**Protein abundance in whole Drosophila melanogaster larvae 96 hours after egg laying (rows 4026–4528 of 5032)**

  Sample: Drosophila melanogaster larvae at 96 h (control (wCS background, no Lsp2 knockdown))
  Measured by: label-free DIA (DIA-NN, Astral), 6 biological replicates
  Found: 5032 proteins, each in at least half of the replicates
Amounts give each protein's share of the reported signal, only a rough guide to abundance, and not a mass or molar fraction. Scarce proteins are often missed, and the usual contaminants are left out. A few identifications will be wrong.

gene	description	amount (ppm)	found in
Dmel\CG11839	Zinc finger protein 830	9.1	4/6
Dmel\CG1161	Uncharacterized protein, isoform C	9.1	5/6
Ns4	Guanine nucleotide-binding protein-like 1	9.1	6/6
Dmel\CG2100	GM13341p	9.1	6/6
CG5584	MIP05773p	9.1	6/6
Dmel\CG18304	Uncharacterized protein, isoform C	9.1	6/6
ATPsynbetaL	ATP synthase subunit beta	9.1	5/6
Dmel\CG15210	Uncharacterized protein	9.1	5/6
RN-tre	Related to the N terminus of tre oncogene, isoform A	9	6/6
Cyp6a18	Probable cytochrome P450 6a18	9	6/6
Dgat2	Acyltransferase	9	6/6
Dmel\CG11200	Carbonyl reductase, isoform A	9	3/6
Nepl18	Neprilysin-like 18	9	6/6
Nipped-A	Transcription-associated protein 1	9	6/6
Dmel\CG3594	FI01540p	9	6/6
MICU3	Mitochondrial calcium uptake 3, isoform F	9	6/6
crim	UPAR/Ly6 domain-containing protein crim	9	6/6
Pde11	Dual 3',5'-cyclic-AMP and -GMP phosphodiesterase 11	8.9	6/6
Dmel\CG12576	RE18169p	8.9	6/6
Dmel\CG14971	FI19868p1	8.9	6/6
Cdk2	Cyclin-dependent kinase 2	8.9	6/6
Atu	Another transcription unit protein	8.9	3/6
Sr-CI	SR-CI	8.9	6/6
CG9776	Zinc finger matrin-type protein CG9776	8.9	6/6
Proc-R	Proctolin receptor, isoform A	8.9	5/6
Traf-like	RE66324p	8.9	5/6
Dmel\CG33301	Uncharacterized protein, isoform A	8.9	6/6
CG5741	Uncharacterized protein, isoform G	8.9	6/6
thoc6	THO complex subunit 6	8.8	6/6
Adk3	Adenosine kinase	8.8	6/6
PEK	Eukaryotic translation initiation factor 2-alpha kinase	8.8	6/6
AkhR	Adipokinetic hormone receptor, isoform C	8.8	6/6
Ca-Ma2d	Ca[2+] channel Muscle-specific alpha2/delta subunit, isoform A	8.8	5/6
Psn	Presenilin homolog	8.8	6/6
dpa	DNA replication licensing factor MCM4	8.8	6/6
slpr	mitogen-activated protein kinase kinase kinase	8.7	4/6
PolE1	DNA polymerase epsilon catalytic subunit 1	8.7	5/6
Tet	Methylcytosine dioxygenase TET	8.7	6/6
l(2)37Cd	Lethal (2) 37Cd	8.7	6/6
Fgop2	FGFR1 oncogene partner 2 homolog	8.7	5/6
Dmel\CG12121	RE59932p	8.7	5/6
HDAC4	Histone deacetylase	8.7	6/6
anon-WO0107627.3	RE46159p	8.7	6/6
Dmel\CG5276	CG5276 protein	8.6	3/6
Vps52	Vacuolar protein sorting-associated protein 52 homolog	8.6	6/6
Jon25Bi	Jonah 25Bi	8.6	6/6
Pex23	Tectonin beta-propeller repeat-containing protein	8.6	6/6
Dmel\CG10139	GH05836p	8.6	6/6
Zdhhc8	Palmitoyltransferase ZDHHC8	8.6	6/6
Eaf6	Chromatin modification-related protein MEAF6	8.6	6/6
ValRS-m	valine--tRNA ligase	8.6	6/6
IKKepsilon	FI05319p	8.6	5/6
Nhe2	Sodium/hydrogen exchanger	8.5	5/6
Golgin84	Golgin-84	8.5	6/6
Cyp40	Cyclophilin 40, isoform A	8.5	6/6
Atg10	Ubiquitin-like-conjugating enzyme ATG10	8.5	6/6
DENR	Density-regulated protein homolog	8.5	6/6
Rab3-GEF	MAP kinase-activating death domain protein	8.5	5/6
e(y)3	Supporter of activation of yellow protein	8.5	5/6
Rrp6	Exosome complex component 10 homolog	8.5	6/6
Dmel\CG33510	CHK kinase-like domain-containing protein	8.5	6/6
Dmel\CG17260	LD44813p	8.5	6/6
Dmel\CG11788	Sister chromatid cohesion protein DCC1	8.4	6/6
Dmel\CG3987	GH09123p	8.4	6/6
rumi	O-glucosyltransferase rumi	8.4	6/6
thoc7	THO complex protein 7	8.4	6/6
CG5316	Aprataxin-like protein	8.4	6/6
Dmel\CG9643	Protein-lysine N-methyltransferase CG9643	8.4	6/6
Dmel\CG10062	FXNA-like protease	8.4	6/6
Gli	FI18641p1	8.4	4/6
timeout	Timeout	8.4	6/6
LTV1	Protein LTV1 homolog	8.4	6/6
Pdk1	3-phosphoinositide-dependent protein kinase 1	8.3	6/6
Rbm13	Protein MAK16 homolog	8.3	4/6
tartan/capricious-like	RE09008p	8.3	6/6
Nin	Ninein, isoform G	8.3	5/6
Pglym87	Phosphoglycerate mutase	8.3	5/6
CASK	Peripheral plasma membrane protein CASK	8.3	3/6
Dmel\CG5758	FI05614p	8.3	3/6
Meltrin	ADAM metalloprotease	8.3	4/6
HP1b	FI06908p	8.3	5/6
Mvl	Protein Malvolio	8.2	6/6
Hgsnat	Heparan-alpha-glucosaminide N-acetyltransferase, isoform A	8.2	5/6
teq	Tequila, isoform G	8.2	6/6
Trmt10A	tRNA (guanine(9)-N(1))-methyltransferase Trmt10A	8.2	6/6
Dmel\CG8249	FI02132p	8.2	5/6
LBR	Lamin-B receptor	8.2	6/6
148274_at	Importin N-terminal domain-containing protein	8.2	4/6
Dmel\CG8892	UBX domain-containing protein 7	8.2	5/6
lgs	Protein BCL9 homolog	8.2	6/6
par-6	LD29223p	8.1	6/6
Stlk	STE20-related kinase adapter protein stlk	8.1	4/6
cer	Crammer	8.1	6/6
CT22687	Uncharacterized protein, isoform F	8.1	6/6
Dmel\CG13671	GH24192p	8.1	6/6
Dmel\CG4630	Uncharacterized protein, isoform B	8.1	3/6
l(3)07882	Nucleolar protein 14 homolog	8.1	6/6
RabGGTb	Geranylgeranyl transferase type-2 subunit beta	8.1	5/6
Scamp	Secretory carrier-associated membrane protein	8.1	3/6
Rbbp5	Retinoblastoma-binding protein 5 homolog	8.1	4/6
CG42683	Uncharacterized protein, isoform A	8	6/6
Dmel\CG3335	RRM domain-containing protein	8	6/6
Dmel\CG32536	LD05272p	8	6/6
Ugt36D1	UDP-glucuronosyltransferase	8	3/6
NKAIN	Sodium/potassium-transporting ATPase subunit beta-1-interacting protein	8	6/6
fidipidine	Coiled-coil domain-containing protein 93	8	4/6
betaggt-I	Geranylgeranyl transferase type-1 subunit beta	8	6/6
Dmel\CG3734	RE36938p	7.9	6/6
Srrm1	Serine/arginine repetitive matrix protein 1	7.9	5/6
Hsp67Ba	Heat shock protein 67B1	7.9	5/6
Dmel\CG4592	Enoyl-CoA delta isomerase 1, mitochondrial	7.9	4/6
Vps53	Vacuolar protein sorting-associated protein 53 homolog	7.9	6/6
Nop10	H/ACA ribonucleoprotein complex subunit 3	7.9	6/6
Mtx2	LD33138p	7.9	4/6
Cog6	Conserved oligomeric Golgi complex subunit 6	7.9	6/6
loqs	Protein Loquacious	7.9	6/6
Dmel\CG4995	Uncharacterized protein, isoform C	7.9	6/6
Rbsn-5	LD29542p	7.8	5/6
Ugt305A1	UDP-glycosyltransferase family 305 member A1, isoform A	7.8	4/6
Raf	Raf homolog serine/threonine-protein kinase Raf	7.8	6/6
Dmel\CG8837	IP12678p	7.8	6/6
Dmel\CG15117	Beta-glucuronidase	7.8	6/6
FarO	Fatty acyl-CoA reductase	7.8	6/6
mnd	LD25378p	7.7	6/6
PGS1	CDP-diacylglycerol--glycerol-3-phosphate 3-phosphatidyltransferase	7.7	6/6
tou	Toutatis, isoform F	7.7	6/6
PolD2	DNA polymerase delta subunit 2	7.7	6/6
Dmel\CG15611	Uncharacterized protein, isoform A	7.7	6/6
Ptpmeg2	Protein tyrosine phosphatase Meg2, isoform G	7.7	6/6
Prim2	DNA primase large subunit	7.7	6/6
Dmel\CG4577	Uncharacterized protein, isoform B	7.6	4/6
Cad99C	Cadherin-99C	7.6	6/6
Ssu72	RNA polymerase II subunit A C-terminal domain phosphatase SSU72	7.6	4/6
GatC	Glutamyl-tRNA(Gln) amidotransferase subunit C, mitochondrial	7.6	5/6
TH1	Negative elongation factor D	7.6	6/6
ncd	Protein claret segregational	7.6	5/6
lds	Transcription termination factor 2	7.6	5/6
Dmel\CG9775	RE74585p	7.6	6/6
alpha-Man-IIa	Alpha-mannosidase	7.6	6/6
EG:8D8.4	EG:8D8.4 protein	7.6	6/6
Dmel\CG43394	Uncharacterized protein, isoform B	7.6	6/6
anon-69Ag	FI19811p1	7.5	6/6
Baldspot	Very long chain fatty acid elongase 6	7.5	5/6
Axs	Anoctamin	7.5	6/6
mtTFB1	Dimethyladenosine transferase 1, mitochondrial	7.5	6/6
Hacd2	Very-long-chain (3R)-3-hydroxyacyl-CoA dehydratase	7.5	6/6
Rgk3	Rad, Gem/Kir family member 3, isoform C	7.5	5/6
Dmel\CG6321	LD15494p	7.5	6/6
mTerf5	Transcription termination factor 5, mitochondrial	7.5	6/6
NdufAF1	Complex I intermediate-associated protein 30, mitochondrial	7.5	5/6
sigmar	Protein salivary glands marred	7.5	6/6
CG1657	Receptor-mediated endocytosis protein 6 homolog	7.4	6/6
cg16820	GH15921p	7.4	4/6
Mettl3	N(6)-adenosine-methyltransferase MT-A70-like protein	7.4	6/6
Mterf4	RE18748p	7.4	6/6
SCAP	Sterol regulatory element-binding protein cleavage-activating protein	7.4	6/6
Dmel\CG5776	LD25466p	7.4	6/6
Agps	Alkylglycerone-phosphate synthase	7.4	5/6
Upf2	RE04053p	7.4	5/6
OXA1L	BcDNA.GH02220	7.3	6/6
Dmel\CG9205	LD10220p	7.3	5/6
Dmel\CG7565	FI19480p1	7.3	6/6
Dmel\CG7408	Uncharacterized protein, isoform B	7.3	6/6
SF1	Branchpoint-bridging protein	7.3	5/6
muskelin	FI21269p1	7.3	6/6
CHKov2	CHK domain ov2	7.3	5/6
ema	Protein CLEC16A homolog	7.3	6/6
bon	Bonus, isoform C	7.3	6/6
RPA3	GEO08380p1	7.3	5/6
Dmel\CG7685	Uncharacterized protein, isoform B	7.3	6/6
CG40498-RF	FI20903p1	7.3	6/6
Hrd3	HMG-coA reductase degradation 3, isoform A	7.2	6/6
Nab2	Zinc finger CCCH domain-containing protein 14	7.2	6/6
Nep3	Neprilysin-3	7.2	3/6
Syx4	Syntaxin-4	7.2	6/6
Ppt2	Lysosomal thioesterase PPT2 homolog	7.2	5/6
EG:100G10.1	EG:100G10.1 protein	7.2	6/6
Sap130	Sin3A-associated protein 130, isoform G	7.2	6/6
mib1	E3 ubiquitin-protein ligase mind-bomb	7.2	6/6
Dmel\CG9706	Uncharacterized protein, isoform C	7.2	6/6
csul	Protein arginine N-methyltransferase 5	7.2	5/6
tok	Protein tolkin	7.2	5/6
CG18490	Uncharacterized protein, isoform I	7.2	5/6
Dmel\CG3091	RH61816p	7.2	5/6
Dmel\CG7255	Uncharacterized protein, isoform F	7.2	6/6
Tat	Tyrosine aminotransferase	7.2	3/6
Dmel\CG15141	LD24839p	7.1	6/6
Dmel\CG17982	FI06457p	7.1	6/6
U4-U6-60K	SD09427p	7.1	5/6
Crag	DENN domain-containing protein Crag	7.1	3/6
nonA-l	Protein no-on-transient A	7.1	6/6
CG7065	Uncharacterized protein CG7065	7.1	6/6
ph-p	Polyhomeotic-proximal chromatin protein	7.1	6/6
Ucp4A	RH64870p	7.1	4/6
Dmel\CG6665	Uncharacterized protein	7.1	6/6
mRRF2	Ribosome-releasing factor 2, mitochondrial	7.1	6/6
Alg3	Dolichyl-P-Man:Man5GlcNAc2-PP-dolichol alpha-1,3-mannosyltransferase Alg3	7.1	6/6
Vps25	Vacuolar protein-sorting-associated protein 25	7.1	6/6
Rpp20	Ribonuclease P protein subunit p20	7	5/6
CG9416-PA	FXNA-like protease	7	5/6
Cyp304a1	Probable cytochrome P450 304a1	7	5/6
Cyp318a1	Probable cytochrome P450 318a1	7	6/6
Blos2	Biogenesis of lysosome-related organelles complex 1 subunit 2	7	3/6
Irk3	Inwardly rectifying potassium channel 3, isoform C	7	6/6
gas	carboxylesterase	7	6/6
zf30C	LD23102p	7	5/6
Myt1	Membrane-associated tyrosine- and threonine-specific cdc2-inhibitory kinase	7	6/6
Gnf1	Replication factor C subunit 1	6.9	4/6
Lk	Leucokinin	6.9	6/6
CYLD	ubiquitinyl hydrolase 1	6.9	5/6
Nsun6	FI01826p	6.9	6/6
Vrp1	Verprolin 1, isoform G	6.9	3/6
Taf7	Transcription initiation factor TFIID subunit 7	6.9	6/6
pio	GH04558p	6.9	6/6
dsd	Distracted, isoform B	6.9	3/6
CG12634	Uncharacterized protein, isoform F	6.9	6/6
CG3634	Protein ST7 homolog	6.8	6/6
Hyccin	GH21176p	6.8	3/6
Cpr31A	Cuticular protein 31A	6.8	3/6
MED17	Mediator of RNA polymerase II transcription subunit 17	6.8	3/6
spel1	DNA mismatch repair protein spellchecker 1	6.8	6/6
Nha1	LP02791p	6.8	6/6
MESR6	Misexpression suppressor of ras 6, isoform B	6.8	3/6
Leash	FI02822p	6.8	5/6
atms	RNA polymerase II-associated factor 1 homolog	6.8	6/6
mRF1	LD18447p	6.8	4/6
polybromo	Polybromo	6.8	4/6
Nup93-1	Nuclear pore complex protein Nup93-1	6.8	4/6
CG1846	phosphatidylinositol-3,4-bisphosphate 4-phosphatase	6.8	6/6
pths	ATP-dependent RNA helicase DDX47	6.7	6/6
mRpL50	Large ribosomal subunit protein mL50	6.7	5/6
kz	Probable ATP-dependent RNA helicase kurz	6.7	5/6
Sfmbt	Scm-related gene containing four mbt domains, isoform C	6.7	6/6
Naam	nicotinamidase	6.7	4/6
Dmel\CG2924	LD28546p	6.7	6/6
egh	Beta-1,4-mannosyltransferase egh	6.7	6/6
Cpr64Ad	Cuticular protein 64Ad	6.7	5/6
ast	Protein asteroid	6.7	6/6
Rassf	LD40758p	6.7	4/6
Dmel\CG4611	RE45108p	6.6	6/6
Dmel\CG3704	GPN-loop GTPase	6.6	6/6
Dmel\CG10376	SD03870p	6.6	6/6
thw	Thawb	6.6	5/6
Dmel\CG1847	Uncharacterized protein, isoform D	6.6	6/6
NimB3	GEO11169p1	6.6	6/6
Dmel\CG10300	CRAL-TRIO domain-containing protein	6.6	6/6
ctrip	E3 ubiquitin-protein ligase	6.6	6/6
ENGase	mannosyl-glycoprotein endo-beta-N-acetylglucosaminidase	6.6	5/6
Tailor	Terminal uridylyltransferase Tailor	6.5	3/6
stau	Maternal effect protein staufen	6.5	3/6
Dmel\CG31142	GEO07715p1	6.5	6/6
Targ1	ADP-ribose glycohydrolase OARD1	6.5	3/6
Dmel\CG12159	Uncharacterized protein, isoform A	6.5	4/6
Mesh1	Guanosine-3',5'-bis(diphosphate) 3'-pyrophosphohydrolase MESH1	6.5	4/6
Dmel\CG11710	Uncharacterized protein, isoform B	6.5	6/6
Dmel\CG3632	Phosphatidylinositol-3-phosphate phosphatase	6.5	6/6
Nepl10	Neprilysin-like 10	6.5	6/6
Gdap2	Protein GDAP2 homolog	6.5	6/6
PhLP1	Phosducin-like protein 1	6.5	6/6
Qsox2	Sulfhydryl oxidase	6.5	6/6
Arl6IP1	ADP-ribosylation factor-like protein 6-interacting protein 1	6.5	5/6
Ibf2	Insulator binding factor 2	6.5	4/6
CG13886	LD06737p1	6.4	6/6
anon-WO0118547.91	SD04973p	6.4	5/6
chr3R_10081851_10082659.0	Serine protease gd N-terminal domain-containing protein	6.4	6/6
spartin	Protein spartin	6.4	5/6
Gbs-70E	Protein phosphatase 1 regulatory subunit	6.4	6/6
MET30	WD repeat domain-containing protein 83	6.4	5/6
Dmel\CG7115	Uncharacterized protein, isoform A	6.3	5/6
Dmel\CG9992	GM01939p	6.3	6/6
Dmel\CG17841	BcDNA.GH12326	6.3	3/6
Obp56b	Odorant-binding protein 56b	6.3	6/6
Dmel\CG1941	Acyltransferase	6.3	6/6
svp	Steroid receptor seven-up, isoforms B/C	6.3	6/6
cmtr2	Cap-specific mRNA (nucleoside-2'-O-)-methyltransferase 2	6.3	4/6
Brd7-9	Bromodomain containing 7/9	6.3	6/6
Cog1	Conserved oligomeric Golgi complex subunit 1	6.2	6/6
Ptpmeg	Tyrosine-protein phosphatase	6.2	6/6
Dmel\CG15818	LP02603p	6.2	6/6
Sil1	Nucleotide exchange factor Sil1	6.2	3/6
Cyp6v1	Probable cytochrome P450 6v1	6.2	6/6
Rad60	DNA repair protein Rad60	6.2	6/6
rig	Gem-associated protein 5	6.2	6/6
Dmel\CG10907	Spliceosome-associated protein CWC27 homolog	6.2	6/6
Girdin	Girdin, isoform C	6.2	6/6
Shark	Tyrosine-protein kinase Shark	6.1	6/6
Dmel\CG9449	Uncharacterized protein, isoform K	6.1	6/6
Dmel\CG13962	Uncharacterized protein, isoform A	6.1	4/6
ninaD	FI02050p	6.1	6/6
Rgp1	Uncharacterized protein, isoform D	6.1	6/6
TfIIA-L	Transcription initiation factor IIA subunit 1	6.1	6/6
pita	Zinc finger protein pita	6.1	4/6
Pal1	peptidylamidoglycolate lyase	6.1	4/6
Dmel\CG15012	GEO04055p1	6.1	6/6
Cen	Centrocortin, isoform A	6.1	4/6
AMPKalpha	non-specific serine/threonine protein kinase	6.1	3/6
Ent1	Equilibrative nucleoside transporter 1, isoform A	6.1	6/6
dbe	KRR1 small subunit processome component homolog	6.1	6/6
PGRP-SB1	Peptidoglycan-recognition protein SB1	6.1	3/6
kuz	ADAM10 endopeptidase	6.1	6/6
Rab30	Ras-related protein Rab-30	6.1	6/6
Dmel\CG1271	Putative glycerol kinase 5	6.1	6/6
Syx16	Syntaxin 16	6.1	6/6
Dmel\CG4806	LD27920p	6	6/6
Prosbeta3	Proteasome subunit beta type-3	6	6/6
Triap2	AT19138p	6	6/6
CG5543	Gastrulation defective protein 1 homolog	6	5/6
Atg16	Autophagy-related 16, isoform F	6	6/6
Rab18	GH11193p	6	3/6
CG8005	Probable deoxyhypusine synthase	6	6/6
Dmel\CG2540	glutathione-specific gamma-glutamylcyclotransferase	5.9	6/6
SmF	Small nuclear ribonucleoprotein F	5.9	6/6
Polr3H	DNA-directed RNA polymerase III subunit RPC8	5.9	6/6
Nup43	Nucleoporin 43kD	5.9	4/6
vtd	FI11703p	5.9	3/6
Dmel\CG7275	DDB1- and CUL4-associated factor 13	5.9	5/6
Tdp1	Tyrosyl-DNA phosphodiesterase 1	5.9	5/6
mv	Lysosomal-trafficking regulator	5.9	6/6
BcDNA:AT13707	Uncharacterized protein, isoform E	5.9	6/6
WUN-like	GH04282p	5.8	6/6
CycH	Cyclin-H	5.8	6/6
CG3591	Uncharacterized protein	5.8	5/6
Dmel\CG8192	FI18007p1	5.8	5/6
Dmel\CG8366	RE54151p	5.8	4/6
FucT6	Alpha-(1,6)-fucosyltransferase	5.8	6/6
l(3)mbt	LD05287p	5.8	6/6
D19B	D19B	5.8	3/6
PH4alphaEFB	procollagen-proline 4-dioxygenase	5.8	5/6
CG7601	Dehydrogenase/reductase SDR family protein 7-like	5.8	6/6
spn-F	Protein spindle-F	5.8	6/6
kay	Transcription factor kayak, isoforms A/B/F	5.8	6/6
Pih1D1	PIH1 domain containing 1, isoform D	5.8	6/6
Dmel\CG16903	LD24704p	5.7	6/6
hpo	Serine/threonine-protein kinase hippo	5.7	6/6
Ube3a	HECT-type E3 ubiquitin transferase	5.7	6/6
sp3	Spermathreecae, isoform D	5.7	4/6
Dmel\CG13994	E3 ubiquitin-protein ligase PPP1R11	5.7	5/6
Grip84	Gamma-tubulin complex component 2 homolog	5.7	6/6
CG3817	RRP15-like protein	5.7	6/6
Dmel\CG5555	BRCA1-associated protein	5.7	6/6
Dmel\CG13252	VWFC domain-containing protein	5.6	6/6
Mettl14	N(6)-adenosine-methyltransferase non-catalytic subunit METTL14	5.6	5/6
Ddx56	RNA helicase	5.6	6/6
Ubc2	Ubiquitin-conjugating enzyme E2-24 kDa	5.6	6/6
CenB1A	Centaurin beta 1A	5.6	6/6
Dmel\CG31689	FI05237p	5.6	6/6
Dmel\CG17249	LD14179p	5.6	5/6
qtc	Protein quick-to-court	5.6	3/6
Nct	Nicastrin	5.5	6/6
dome	Cytokine receptor	5.5	5/6
Vps11	Vacuolar protein sorting-associated protein 11 homolog	5.5	6/6
gi23171351	FI21235p1	5.5	6/6
Dmel\CG8180	Uncharacterized protein, isoform B	5.5	6/6
Dmel\CG3655	Glycosyltransferase family 92 protein	5.5	6/6
IntS1	Integrator complex subunit 1	5.5	3/6
Dmel\CG30015	Uncharacterized protein, isoform F	5.5	6/6
CG33334	Uncharacterized protein, isoform B	5.5	6/6
wge	Protein winged eye	5.5	3/6
Dmel\CG4612	LD36772p	5.5	3/6
MED1	Mediator of RNA polymerase II transcription subunit 1	5.4	6/6
Dmel\CG7049	Sulfatase-modifying factor enzyme domain-containing protein	5.4	5/6
Rox8	FI04408p	5.4	4/6
CG15607	Uncharacterized protein, isoform C	5.4	6/6
Drice	Caspase drICE	5.4	6/6
Acf	ATP-dependent chromatin assembly factor large subunit	5.4	6/6
Dmel\CG11670	Uncharacterized protein, isoform D	5.4	6/6
RpLP0-like	Ribosome assembly factor mrt4	5.4	4/6
Tbc1d22	LD44506p	5.4	5/6
Dmel\CG18549	UNC93-like protein MFSD11	5.4	6/6
MED8	Mediator of RNA polymerase II transcription subunit 8	5.3	4/6
ClC-b	Chloride channel protein	5.3	6/6
Alg9	Alpha-1,2-mannosyltransferase Alg9	5.3	4/6
Dmel\CG18179	RE53819p	5.3	6/6
mRpL35	Large ribosomal subunit protein bL35m	5.3	6/6
Bre1	E3 ubiquitin-protein ligase Bre1	5.3	4/6
38B.13	FI02810p	5.3	6/6
Dmel\CG15423	GEO10314p1	5.3	6/6
Dmel\CG5921	Uncharacterized protein, isoform C	5.3	6/6
Ip259	Ribosome biogenesis protein NSA2 homolog	5.3	4/6
Dmel\CG2875	LD21615p	5.2	6/6
LIMK1	LIM domain kinase 1	5.2	6/6
ppan	Protein Peter pan	5.2	6/6
Dmel\CG14696	Arrestin C-terminal-like domain-containing protein	5.2	3/6
trus	Toys are us	5.2	6/6
Dmel\CG2260	LD41718p	5.2	6/6
Dmel\CG18259	FI13061p	5.2	6/6
GNBP1	Gram-negative bacteria-binding protein 1	5.2	6/6
Dmel\CG42798	Uncharacterized protein, isoform A	5.2	4/6
Strump	WASH complex subunit homolog 5	5.2	6/6
Sf3a2	Splicing factor 3A subunit 2	5.2	4/6
Liprin-beta	AT31531p	5.2	6/6
MrgBP	MRG/MORF4L binding protein	5.1	6/6
Glos	Gem-associated protein 4a	5.1	6/6
Tti1	TELO2-interacting protein 1 homolog	5.1	6/6
Dmel\CG16762	LP12691p	5.1	6/6
Dmel\CG2818	LD22655p	5.1	5/6
heix	UbiA prenyltransferase domain-containing protein 1 homolog	5	6/6
side-IV	Sidestep IV, isoform C	5	4/6
ECSIT	Evolutionarily conserved signaling intermediate in Toll pathway, mitochondrial	5	5/6
CG14308	Uncharacterized protein, isoform C	5	3/6
Usp32	Ubiquitin carboxyl-terminal hydrolase 32	5	6/6
Dmel\CG5850	Transmembrane protein 184C	5	6/6
Dmel\CG1888	RE61424p	5	6/6
mri	AT10158p	5	6/6
AlkB	AlkB, isoform A	4.9	4/6
anon-WO0118547.426	LD38634p	4.9	6/6
Usp20-33	Ubiquitin carboxyl-terminal hydrolase	4.9	4/6
Dmel\CG15747	FI21110p1	4.9	5/6
GH20028p	NFX1-type zinc finger-containing protein 1	4.9	6/6
d4	D4, isoform D	4.9	3/6
Dmel\CG13901	Protein DPCD	4.9	6/6
yrt	Yurt delta	4.9	6/6
Dmel\CG17187	DnaJ homolog subfamily C member 17	4.9	5/6
KLHL18	Kelch-like protein diablo	4.9	6/6
Dmel\CG10984	Uncharacterized protein, isoform B	4.9	5/6
N	Neurogenic locus Notch protein	4.9	4/6
Dmel\CG1677	FI03239p	4.9	6/6
Dmel\CG2247	Uncharacterized protein, isoform D	4.8	6/6
Vlet	COMM domain-containing protein 10 homolog Vlet	4.8	6/6
Jhedup	Carboxylic ester hydrolase	4.8	3/6
CT15971	Uncharacterized protein, isoform D	4.8	4/6
babo	receptor protein serine/threonine kinase	4.8	6/6
Tsen54	tRNA splicing endonuclease subunit 54	4.8	5/6
Ser7	GH14088p	4.8	3/6
IntS14	Integrator complex subunit 14	4.8	6/6
DhpD	Guanine deaminase	4.8	6/6
Sgs5	Salivary glue protein Sgs-5	4.8	5/6
CG10999-RB	Uncharacterized protein, isoform G	4.8	6/6
rictor	FI03615p	4.8	4/6
kug	Fat-like cadherin-related tumor suppressor homolog	4.7	4/6
Noa36	Zinc finger protein 330 homolog	4.7	5/6
Dmel\CG6329	GEO05126p1	4.7	5/6
Pgant6	N-acetylgalactosaminyltransferase 6	4.7	6/6
CalpC	Calpain-C	4.7	6/6
Edg78E	Pupal cuticle protein Edg-78E	4.7	5/6
SP1173	FI19426p1	4.7	5/6
Icmt	Protein-S-isoprenylcysteine O-methyltransferase	4.7	6/6
Nmdar2	NMDA receptor 2, isoform F	4.7	3/6
Sema5c	Semaphorin 5c	4.7	4/6
Eogt	EGF domain-specific O-linked N-acetylglucosamine transferase	4.7	6/6
Dmel\CG10597	Uncharacterized protein	4.7	6/6
dSLC5A3	LD47995p	4.7	6/6
Sos	Protein son of sevenless	4.7	4/6
CG3376-RA	Sphingomyelin phosphodiesterase	4.7	3/6
Dmel\CG9521	Glucose-methanol-choline oxidoreductase N-terminal domain-containing protein	4.7	6/6
Mal-B2	alpha-glucosidase	4.7	4/6
Fer1HCH	Ferritin heavy chain	4.6	6/6
CG6994	RNA helicase	4.6	6/6
Parg	Poly(ADP-ribose) glycohydrolase	4.6	4/6
SCCRO	DCN1-like protein 1	4.6	6/6
Dmel\CG32708	Activator of basal transcription 1	4.6	6/6
ckn	Caskin, isoform D	4.6	4/6
RIOK2	non-specific serine/threonine protein kinase	4.5	6/6
miple2	Midkine and pleiotrophin 2, isoform D	4.5	6/6
Ak6	Adenylate kinase isoenzyme 6 homolog	4.5	6/6
CG15099	Protein DOP1 homolog	4.5	6/6
Dmel\CG2812	Uncharacterized protein	4.5	6/6
Plp	Pericentrin-like protein, isoform P	4.5	5/6
Ptp4E	protein-tyrosine-phosphatase	4.5	3/6
Mocs2B	Molybdopterin synthase catalytic subunit	4.5	6/6
REPTOR	Protein CREBRF homolog	4.5	3/6
MED24	Mediator of RNA polymerase II transcription subunit 24	4.5	4/6
CG10020	Uncharacterized protein, isoform E	4.5	5/6
CG30493;CG30496;l(2)08492	RE73310p	4.5	6/6
Dmel\CG14830	FI19525p1	4.5	3/6
mof	Histone acetyltransferase MOF	4.5	6/6
Dronc	Caspase Dronc	4.4	6/6
Sema1a	Semaphorin 1a, isoform G	4.4	3/6
Coprox	Oxygen-dependent coproporphyrinogen-III oxidase	4.4	5/6
CG14230	Probable RNA-binding protein CG14230	4.4	5/6
ida	Anaphase-promoting complex subunit 5	4.4	6/6
Muc55B	Mucin 55B, isoform A	4.4	6/6
lt	Vacuolar protein sorting-associated protein 41 homolog	4.4	5/6
Rai1	Decapping and exoribonuclease protein Rai1	4.4	4/6
Ranbp21	LD26789p	4.3	6/6
BG:BACR44L22.2	Metalloendopeptidase	4.3	3/6
Phyhd1	Phytanoyl-CoA dioxygenase domain-containing protein 1 homolog	4.3	6/6
MED7	Mediator of RNA polymerase II transcription subunit 7	4.3	6/6
Parp	Poly [ADP-ribose] polymerase	4.3	6/6
BubR1	Bub1-related kinase	4.3	6/6
dgt6	Augmin complex subunit dgt6	4.3	5/6
Vps33B	Vacuolar protein sorting 33B	4.3	5/6
hth	Homeobox protein homothorax	4.3	6/6
Mrp4	Multidrug resistance protein 4	4.3	6/6
eIF2D	Eukaryotic translation initiation factor 2D	4.3	4/6
FipoQ	F-box involved in polyQ pathogenesis, isoform A	4.3	3/6
Ilp5	Insulin-like peptide 5	4.2	5/6
Ca-alpha1D	Voltage-dependent L-type calcium channel subunit alpha	4.2	6/6
Smyd4-2	RE32936p	4.2	6/6
Dmel\CG16799	lysozyme	4.2	6/6
Dmel\CG33235	Uncharacterized protein	4.2	3/6
mRpL43	Large ribosomal subunit protein mL43	4.2	6/6
Dmel\CG8785	GH04538p	4.2	3/6
Smr	Smrter, isoform G	4.2	6/6
Tfb1	General transcription factor IIH subunit 1	4.2	6/6
Slu7	Pre-mRNA-splicing factor Slu7	4.2	6/6
Dmel\CG9399	Mitochondrial pyruvate carrier	4.2	6/6
SWIP	WASH complex subunit 4	4.2	5/6
pbl	Pebble, isoform E	4.2	4/6
Rtel1	Regulator of telomere elongation helicase 1 homolog	4.2	6/6
Myo28B1	Myosin 28B1, isoform B	4.2	6/6
ena	Protein enabled	4.2	3/6
iotaTry	Trypsin iota	4.2	6/6